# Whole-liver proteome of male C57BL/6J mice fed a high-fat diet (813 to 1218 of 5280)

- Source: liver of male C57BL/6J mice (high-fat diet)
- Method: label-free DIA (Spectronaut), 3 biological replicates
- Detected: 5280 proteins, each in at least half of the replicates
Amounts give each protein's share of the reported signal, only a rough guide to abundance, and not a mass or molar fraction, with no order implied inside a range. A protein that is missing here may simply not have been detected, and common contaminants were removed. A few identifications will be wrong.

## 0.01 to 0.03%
- Abcc2 ATP-binding cassette sub-family C member 2
- Abcc6 ATP-binding cassette sub-family C member 6
- Abce1 ATP-binding cassette sub-family E member 1
- Abcf1 ATP-binding cassette sub-family F member 1
- Abcg2 Broad substrate specificity ATP-binding cassette transporter ABCG2
- Acad12 Acyl-Coenzyme A dehydrogenase family, member 12
- Acad8 Isobutyryl-CoA dehydrogenase, mitochondrial
- Acat3 Acetyl-Coenzyme A acetyltransferase 3
- Acot1 Acyl-coenzyme A thioesterase 1
- Acp1 Low molecular weight phosphotyrosine protein phosphatase
- Acp6 Lysophosphatidic acid phosphatase type 6
- Acsm5 Acyl-coenzyme A synthetase ACSM5, mitochondrial
- Acss2 Acetyl-coenzyme A synthetase, cytoplasmic
- Actr1b Beta-centractin
- Adhfe1 Hydroxyacid-oxoacid transhydrogenase, mitochondrial
- Adipor2 Adiponectin receptor protein 2
- Adsl Adenylosuccinate lyase
- Afmid Kynurenine formamidase
- Ak6 Adenylate kinase isoenzyme 6
- Akr1c19 Aldo_ket_red domain-containing protein
- Alad Delta-aminolevulinic acid dehydratase
- Alb Albumin
- Alg10b Dol-P-Glc:Glc(2)Man(9)GlcNAc(2)-PP-Dol alpha-1,2-glucosyltransferase
- Anxa7 Annexin A7
- Aox1 Isoform of O54754, Aldehyde oxidase 1
- Ap1s1 AP-1 complex subunit sigma-1A
- Ap2a2 AP-2 complex subunit alpha-2
- Ap2b1 AP-2 complex subunit beta
- Ap2s1 AP-2 complex subunit sigma
- Apip Methylthioribulose-1-phosphate dehydratase
- Apoa1 Apolipoprotein A-I
- Apoa4 Apolipoprotein A-IV
- Apoa5 Apolipoprotein A-V
- Arf5 ADP-ribosylation factor 5
- Arf6 ADP-ribosylation factor 6
- Arhgdia Rho GDP-dissociation inhibitor 1
- Armc1 Armadillo repeat-containing protein 1
- Armt1 Damage-control phosphatase ARMT1
- Arpc1b Actin-related protein 2/3 complex subunit 1B
- Arpc3 Actin-related protein 2/3 complex subunit 3
- Arpc5l Actin-related protein 2/3 complex subunit 5-like protein
- Asah1 Acid ceramidase
- Aspa Aspartoacylase
- Aspg 60 kDa lysophospholipase
- Asph Aspartyl/asparaginyl beta-hydroxylase
- Asrgl1 Isoaspartyl peptidase/L-asparaginase
- Atp2a2 Sarcoplasmic/endoplasmic reticulum calcium ATPase 2
- Atp5f1e ATP synthase F(1) complex subunit epsilon, mitochondrial
- Atp5me ATP synthase F(0) complex subunit e, mitochondrial
- B2m Beta-2-microglobulin
- Bag6 Large proline-rich protein BAG6
- Bak1 Bcl-2 homologous antagonist/killer
- Bckdha 2-oxoisovalerate dehydrogenase subunit alpha, mitochondrial
- Bdh1 D-beta-hydroxybutyrate dehydrogenase, mitochondrial
- Bgn Biglycan
- Blzf1 Golgin-45
- Bnip2 BCL2/adenovirus E1B 19 kDa protein-interacting protein 2
- Brd3 Bromodomain-containing protein 3
- Btd Biotinidase
- C1s1 Complement C1s-1 subcomponent
- C3 Complement C3
- Ca5a Carbonic anhydrase 5A, mitochondrial
- Cand1 Cullin-associated NEDD8-dissociated protein 1
- Cap1 Adenylyl cyclase-associated protein 1
- Capns1 Calpain small subunit 1
- Capzb F-actin-capping protein subunit beta
- Cbs Cystathionine beta-synthase
- Ccs Copper chaperone for superoxide dismutase
- Cct3 T-complex protein 1 subunit gamma
- Cd2ap CD2-associated protein
- Cdipt CDP-diacylglycerol--inositol 3-phosphatidyltransferase
- Cers2 Ceramide synthase 2
- Chid1 Chitinase domain-containing protein 1
- Chil4 Chitinase-like protein 4
- Cln8 Protein CLN8
- Clpp ATP-dependent Clp protease proteolytic subunit, mitochondrial
- Cluh Isoform of Q5SW19, Clustered mitochondria protein homolog
- Cmah Cytidine monophosphate-N-acetylneuraminic acid hydroxylase
- Cndp2 Cytosolic non-specific dipeptidase
- Copb1 Coatomer subunit beta
- Copg1 Coatomer subunit gamma-1
- Coq9 Ubiquinone biosynthesis protein COQ9, mitochondrial
- Cox6b1 Cytochrome c oxidase subunit 6B1
- Cp Ceruloplasmin
- Cpq Carboxypeptidase Q
- Creld1 Protein disulfide isomerase Creld1
- Crot Peroxisomal carnitine O-octanoyltransferase
- Cryl1 Lambda-crystallin homolog
- Ctsz Cathepsin Z
- Cyb5b Cytochrome b5 type B
- Cyb5r3 NADH-cytochrome b5 reductase 3
- Cyp2b9 Cytochrome P450 2B9
- Cyp2c67 Cytochrome P450, family 2, subfamily c, polypeptide 67
- Cyp3a25 Cytochrome P450 3A25
- Cyp4a29 Cytochrome P450, family 4, subfamily a, polypeptide 29
- Cyp4b1 Cytochrome P450 4B1
- Cyp4f15 Isoform of Q99N18, Cyp4f15 protein
- Cyp51a1 Lanosterol 14-alpha demethylase
- Cyp8b1 7-alpha-hydroxycholest-4-en-3-one 12-alpha-hydroxylase
- Dars1 Aspartate--tRNA ligase, cytoplasmic
- Dcaf8 DDB1- and CUL4-associated factor 8
- Dcakd Dephospho-CoA kinase domain-containing protein
- Ddi2 Protein DDI1 homolog 2
- Ddx39a ATP-dependent RNA helicase DDX39A
- Ddx3x ATP-dependent RNA helicase DDX3X
- Dera Deoxyribose-phosphate aldolase
- Dhdh Trans-1,2-dihydrobenzene-1,2-diol dehydrogenase
- Dhfr Dihydrofolate reductase
- Dhrs4 Dehydrogenase/reductase SDR family member 4
- Dhx36 ATP-dependent DNA/RNA helicase DHX36
- Dnajc11 DnaJ homolog subfamily C member 11
- Dnm2 Dynamin-2
- Dnpep Aspartyl aminopeptidase
- Dph1 2-(3-amino-3-carboxypropyl)histidine synthase subunit 1
- Dpysl2 Dihydropyrimidinase-related protein 2
- Drg1 Developmentally-regulated GTP-binding protein 1
- Drg2 Developmentally-regulated GTP-binding protein 2
- Dstn Destrin
- Dync1h1 Cytoplasmic dynein 1 heavy chain 1
- Echdc1 Ethylmalonyl-CoA decarboxylase
- Echs1 Enoyl-CoA hydratase, mitochondrial
- Ecpas Proteasome adapter and scaffold protein ECM29
- Eef1g Elongation factor 1-gamma
- Egfr Epidermal growth factor receptor
- Ei24 Etoposide-induced protein 2.4
- Eif1a Eukaryotic translation initiation factor 1A
- Eif2a Eukaryotic translation initiation factor 2A
- Eif2s1 Eukaryotic translation initiation factor 2 subunit 1
- Eif3a Eukaryotic translation initiation factor 3 subunit A
- Eif3c Eukaryotic translation initiation factor 3 subunit C
- Eif3f Eukaryotic translation initiation factor 3 subunit F
- Eif4a3 Eukaryotic initiation factor 4A-III
- Eif4e Eukaryotic translation initiation factor 4E
- Eif4g2 Eukaryotic translation initiation factor 4 gamma 2
- Eif5b Eukaryotic translation initiation factor 5B
- Elob Elongin-B
- Emc1 ER membrane protein complex subunit 1
- Endog Endonuclease G, mitochondrial
- Entpd5 Ectonucleoside triphosphate diphosphohydrolase 5
- Eppk1 Epiplakin
- Eps8l2 Epidermal growth factor receptor kinase substrate 8-like protein 2
- Erg28 Ergosterol biosynthetic protein 28 homolog
- Ethe1 Persulfide dioxygenase ETHE1, mitochondrial
- F10 Coagulation factor X
- Fabp3 Fatty acid-binding protein, heart
- Fads6 Fatty acid desaturase 6
- FAM120A Constitutive coactivator of PPAR-gamma-like protein 1
- Fam83h Protein FAM83H
- Farsb Phenylalanine--tRNA ligase beta subunit
- Fau Ubiquitin-like FUBI-ribosomal protein eS30 fusion protein
- Fdps Farnesyl pyrophosphate synthase
- Fdx1 Adrenodoxin, mitochondrial
- Fech Ferrochelatase, mitochondrial
- Fermt3 Fermitin family homolog 3
- Fkbp2 Peptidyl-prolyl cis-trans isomerase FKBP2
- Fn1 Fibronectin
- G3bp2 Ras GTPase-activating protein-binding protein 2
- Gbf1 Golgi-specific brefeldin A-resistance guanine nucleotide exchange factor 1
- Get3 ATPase GET3
- Gfer FAD-linked sulfhydryl oxidase ALR
- Gfm1 Elongation factor G, mitochondrial
- Ggcx Vitamin K-dependent gamma-carboxylase
- Glb1 Beta-galactosidase
- Gls2 Glutaminase liver isoform, mitochondrial
- Glyctk Glycerate kinase
- Gm3776 Glutathione S-transferase
- Gm4952 Glycine N-acyltransferase-like protein
- Gmppb Mannose-1-phosphate guanylyltransferase catalytic subunit beta
- Golt1a Vesicle transport protein GOT1A
- Gpd1l Glycerol-3-phosphate dehydrogenase 1-like protein
- Gsdmd Gasdermin-D
- H2az1/H2az2 Histone H2A.Z
- H2bc14/H2bc9/H2bc18/… Histone H2B type 1-M
- H3-5/H3-3a Histone H3.3C
- Hdlbp Vigilin
- Hk1 Hexokinase-1
- Hnrnpa2b1 Heterogeneous nuclear ribonucleoproteins A2/B1
- Hnrnph1 Heterogeneous nuclear ribonucleoprotein H
- Hnrnpm Heterogeneous nuclear ribonucleoprotein M
- Hrg Histidine-rich glycoprotein
- Hsd11b1 11-beta-hydroxysteroid dehydrogenase 1
- Hsd17b6 17-beta-hydroxysteroid dehydrogenase type 6
- Hsdl2 Hydroxysteroid dehydrogenase-like protein 2
- Hspa1b/Hspa1a Heat shock 70 kDa protein 1B
- Hspb8 Heat shock protein beta-8
- Hydin Hydrocephalus-inducing protein
- Hyou1 Hypoxia up-regulated protein 1
- Iars2 Isoleucine--tRNA ligase, mitochondrial
- Idh3a Isocitrate dehydrogenase [NAD] subunit alpha, mitochondrial
- Idi1 Isopentenyl-diphosphate Delta-isomerase 1
- Ifit3b TPR_REGION domain-containing protein
- Ighm Immunoglobulin heavy constant mu
- Immt MICOS complex subunit Mic60
- IntS13 Integrator complex subunit 13
- Ipo7 Importin-7
- Isoc1 Isochorismatase domain-containing protein 1
- Itga1 Integrin alpha-1
- Kars1 Lysine--tRNA ligase
- Khdrbs1 KH domain-containing, RNA-binding, signal transduction-associated protein 1
- L2hgdh L-2-hydroxyglutarate dehydrogenase, mitochondrial
- L3hypdh Trans-L-3-hydroxyproline dehydratase
- Lgals3bp Galectin-3-binding protein
- Lipa Lysosomal acid lipase/cholesteryl ester hydrolase
- Lman1 Protein ERGIC-53
- Lmna Prelamin-A/C
- Lrp1 Prolow-density lipoprotein receptor-related protein 1
- Magt1 Dolichyl-diphosphooligosaccharide--protein glycosyltransferase subunit MAGT1
- Man2c1 Alpha-mannosidase 2C1
- Mars1 Methionine--tRNA ligase, cytoplasmic
- Mboat7 Membrane-bound acylglycerophosphatidylinositol O-acyltransferase MBOAT7
- Mcm4 DNA replication licensing factor MCM4
- Mettl26 Methyltransferase-like 26
- Mettl9 Protein-L-histidine N-pros-methyltransferase
- Mgat1 Alpha-1,3-mannosyl-glycoprotein 2-beta-N-acetylglucosaminyltransferase
- MGI:1919494 Protein C19orf12 homolog
- Mgll Monoglyceride lipase
- Mri1 Methylthioribose-1-phosphate isomerase
- Mrpl17 Large ribosomal subunit protein bL17m
- Mrpl27 Large ribosomal subunit protein bL27m
- Mrpl37 Large ribosomal subunit protein mL37
- Mrps34 Small ribosomal subunit protein mS34
- Mtarc1 Mitochondrial amidoxime-reducing component 1
- Mug1 Murinoglobulin-1
- Mybbp1a Myb-binding protein 1A
- Myg1 MYG1 exonuclease
- Myl12b Myosin regulatory light chain 12B
- Myo1c Unconventional myosin-Ic
- Myo1d Unconventional myosin-Id
- Nadsyn1 Glutamine-dependent NAD(+) synthetase
- Naxe NAD(P)H-hydrate epimerase
- Nckap1 Nck-associated protein 1
- Ndufa8 NADH dehydrogenase [ubiquinone] 1 alpha subcomplex subunit 8
- Ndufb5 NADH dehydrogenase [ubiquinone] 1 beta subcomplex subunit 5, mitochondrial
- Ndufb8 NADH dehydrogenase [ubiquinone] 1 beta subcomplex subunit 8, mitochondrial
- Ndufb9 NADH dehydrogenase [ubiquinone] 1 beta subcomplex subunit 9
- Ndufs4 NADH dehydrogenase [ubiquinone] iron-sulfur protein 4, mitochondrial
- Ndufs8 NADH dehydrogenase [ubiquinone] iron-sulfur protein 8, mitochondrial
- Nedd8 Ubiquitin-like protein NEDD8
- Nif3l1 NIF3-like protein 1
- Nit1 Deaminated glutathione amidase
- Nit2 Omega-amidase NIT2
- Nnmt Nicotinamide N-methyltransferase
- Nop56 Nucleolar protein 56
- Npepl1 Probable aminopeptidase NPEPL1
- Npepps Puromycin-sensitive aminopeptidase
- Nr1h4 Bile acid receptor
- Nrdc Nardilysin
- Nubp2 Cytosolic Fe-S cluster assembly factor NUBP2
- Nudt14 Uridine diphosphate glucose pyrophosphatase NUDT14
- Nutf2 Nuclear transport factor 2
- Ociad1 OCIA domain-containing protein 1
- Opa1 Dynamin-like GTPase OPA1, mitochondrial
- Oplah 5-oxoprolinase
- Osbp Oxysterol-binding protein 1
- Ostf1 Osteoclast-stimulating factor 1
- Otub1 Ubiquitin thioesterase OTUB1
- Oxsm 3-oxoacyl-[acyl-carrier-protein] synthase, mitochondrial
- Pacsin3 Protein kinase C and casein kinase II substrate protein 3
- Pals2 Protein PALS2
- Papss2 Bifunctional 3'-phosphoadenosine 5'-phosphosulfate synthase 2
- Parva Alpha-parvin
- Pcnp PEST proteolytic signal-containing nuclear protein
- Pdhb Pyruvate dehydrogenase E1 component subunit beta, mitochondrial
- Pdzk1 Na(+)/H(+) exchange regulatory cofactor NHE-RF3
- Pfas Phosphoribosylformylglycinamidine synthase
- Pfkfb1 6-phosphofructo-2-kinase/fructose-2,6-bisphosphatase 1
- Pgam1 Phosphoglycerate mutase 1
- Pgls 6-phosphogluconolactonase
- Pgrmc1 Membrane-associated progesterone receptor component 1
- Phka2 Phosphorylase b kinase regulatory subunit alpha, liver isoform
- Phkg2 Phosphorylase b kinase gamma catalytic chain, liver/testis isoform
- Picalm Phosphatidylinositol-binding clathrin assembly protein
- Plpbp Pyridoxal phosphate homeostasis protein
- Pls1 Plastin-1
- Pmpca Mitochondrial-processing peptidase subunit alpha
- Pnkp Bifunctional polynucleotide phosphatase/kinase
- Polr2l DNA-directed RNA polymerases I, II, and III subunit RPABC5
- Pon2 Serum paraoxonase/arylesterase 2
- Ppp1r7 Protein phosphatase 1 regulatory subunit 7
- Ppp1r8 Nuclear inhibitor of protein phosphatase 1
- Ppp6c Serine/threonine-protein phosphatase 6 catalytic subunit
- Prep Prolyl endopeptidase
- Prodh2 Hydroxyproline dehydrogenase
- Prpf3 U4/U6 small nuclear ribonucleoprotein Prp3
- Psma1 Proteasome subunit alpha type-1
- Psmb2 Proteasome subunit beta type-2
- Psmc2 26S proteasome regulatory subunit 7
- Psmc3 26S proteasome regulatory subunit 6A
- Psmd12 26S proteasome non-ATPase regulatory subunit 12
- Psme2 Proteasome activator complex subunit 2
- Pspc1 Paraspeckle component 1
- Ptges2 Prostaglandin E synthase 2
- Ptms Parathymosin
- Ptpn6 Tyrosine-protein phosphatase non-receptor type 6
- Rab11b Ras-related protein Rab-11B
- Rab2a Ras-related protein Rab-2A
- Rab43 Ras-related protein Rab-43
- Rabif Guanine nucleotide exchange factor MSS4
- Rad23a UV excision repair protein RAD23 homolog A
- Ranbp10 Ran-binding protein 10
- Rars1 Arginine--tRNA ligase, cytoplasmic
- Rer1 Protein RER1
- Ret Proto-oncogene tyrosine-protein kinase receptor Ret
- Rhoa Transforming protein RhoA
- Rnmt mRNA cap guanine-N(7) methyltransferase
- Rpl10a Isoform of P53026, Ribosomal protein
- Rpl13a Large ribosomal subunit protein uL13
- Rpl14 Large ribosomal subunit protein eL14
- Rpl19 Large ribosomal subunit protein eL19
- Rpl23a Large ribosomal subunit protein uL23
- Rpl30 Large ribosomal subunit protein eL30
- Rpl38 Large ribosomal subunit protein eL38
- Rpl9 Large ribosomal subunit protein uL6
- Rpn1 Dolichyl-diphosphooligosaccharide--protein glycosyltransferase subunit 1
- Rpp14 Isoform of Q9CQH8, Ribonuclease P 14 subunit (Human)
- Rps17 Small ribosomal subunit protein eS17
- Rps7 Small ribosomal subunit protein eS7
- Rrbp1 Ribosome-binding protein 1
- Rtcb RNA-splicing ligase RtcB homolog
- Samhd1 Deoxynucleoside triphosphate triphosphohydrolase SAMHD1
- Sc5d Lathosterol oxidase
- Scly Selenocysteine lyase
- Sdhb Succinate dehydrogenase [ubiquinone] iron-sulfur subunit, mitochondrial
- Sdr39u1 Epimerase family protein SDR39U1
- Sec22b Vesicle-trafficking protein SEC22b
- Sec23a Protein transport protein Sec23A
- Sec23ip SEC23-interacting protein
- Sec24a Isoform of Q3U2P1, Protein transport protein Sec24A
- Sec24d Sec24-related gene family, member D (S. cerevisiae)
- Sec61b Protein transport protein Sec61 subunit beta
- Sec63 Translocation protein SEC63 homolog
- Selenot Thioredoxin reductase-like selenoprotein T
- Sephs1 Selenide, water dikinase 1
- Serpina1b Alpha-1-antitrypsin 1-2
- Set Protein SET
- Sf3b1 Splicing factor 3B subunit 1
- Slc16a1 Monocarboxylate transporter 1
- Slc22a28 MFS domain-containing protein
- Slc25a23 Mitochondrial adenyl nucleotide antiporter SLC25A23
- Slc25a45 Solute carrier family 25 member 45
- Slc4a1 Band 3 anion transport protein
- Slc4a4 Electrogenic sodium bicarbonate cotransporter 1
- Slco2b1 Solute carrier organic anion transporter family member 2B1
- Smarcd2 SWI/SNF-related matrix-associated actin-dependent regulator of chromatin subfamily D member 2
- Snrpa1 U2 small nuclear ribonucleoprotein A'
- Snx27 Sorting nexin-27
- Sphk2 Sphingosine kinase 2
- Srd5a1 3-oxo-5-alpha-steroid 4-dehydrogenase 1
- Srm Spermidine synthase
- Srpra Signal recognition particle receptor subunit alpha
- Srsf3 Serine/arginine-rich splicing factor 3
- Stard10 START domain-containing protein 10
- Strap Serine-threonine kinase receptor-associated protein
- Suclg2 Succinate--CoA ligase [GDP-forming] subunit beta, mitochondrial
- Suox Sulfite oxidase, mitochondrial
- Tagln Transgelin
- Tat Tyrosine aminotransferase
- Tbc1d10a TBC1 domain family member 10A
- Tbcd Tubulin-specific chaperone D
- Tfg PB1 domain-containing protein
- Tha1 Beta_elim_lyase domain-containing protein
- Timm8b Mitochondrial import inner membrane translocase subunit Tim8 B
- Timm9 Mitochondrial import inner membrane translocase subunit Tim9
- Tjp3 Tight junction protein ZO-3
- Tlcd1 TLC domain-containing protein 1
- Tmco1 Calcium load-activated calcium channel
- Tmem126a Transmembrane protein 126A
- Tmem135 Transmembrane protein 135
- Tmem19 Transmembrane protein 19
- Tmem256 Transmembrane protein 256
- Tmem33 Transmembrane protein 33
- Tor1aip2 Torsin-1A-interacting protein 2
- Tor2a Prosalusin
- Tpmt Thiopurine S-methyltransferase
- Tpp2 Tripeptidyl-peptidase 2
- Tprkb EKC/KEOPS complex subunit Tprkb
- Trappc8 Trafficking protein particle complex 8
- Tsc22d1 TSC22 domain family protein 1
- Tspan4 Tetraspanin-4
- Ttc38 Tetratricopeptide repeat protein 38
- Ttr Transthyretin
- Tut1 Speckle targeted PIP5K1A-regulated poly(A) polymerase
- Txndc12 Thioredoxin domain-containing protein 12
- Tysnd1 Peroxisomal leader peptide-processing protease
- Ube2d3/Ube2d2 Ubiquitin-conjugating enzyme E2 D3
- Ube2l3 Ubiquitin-conjugating enzyme E2 L3
- Ube2n Ubiquitin-conjugating enzyme E2 N
- Ufd1 Ubiquitin recognition factor in ER-associated degradation protein 1
- Uggt1 UDP-glucose:glycoprotein glucosyltransferase 1
- Ugt2b35 UDP-glucuronosyltransferase
- Urod Uroporphyrinogen decarboxylase
- Usp15 Ubiquitin carboxyl-terminal hydrolase 15
- Vcp Transitional endoplasmic reticulum ATPase
- Vdac1 Non-selective voltage-gated ion channel VDAC1
- Vdac2 Non-selective voltage-gated ion channel VDAC2
- Vps25 Vacuolar protein-sorting-associated protein 25
- Vps26a Vacuolar protein sorting-associated protein 26A
- Vps35 Vacuolar protein sorting-associated protein 35
- Vwa5a von Willebrand factor A domain-containing protein 5A
- Wars1 Tryptophan--tRNA ligase, cytoplasmic
- Wbp2 WW domain-binding protein 2
- Wdr3 WD repeat-containing protein 3
- Xpnpep1 Xaa-Pro aminopeptidase 1
- Xrn1 Isoform of P97789, 5'-3' exoribonuclease 1
- Ywhab 14-3-3 protein beta/alpha
- Ywhae 14-3-3 protein epsilon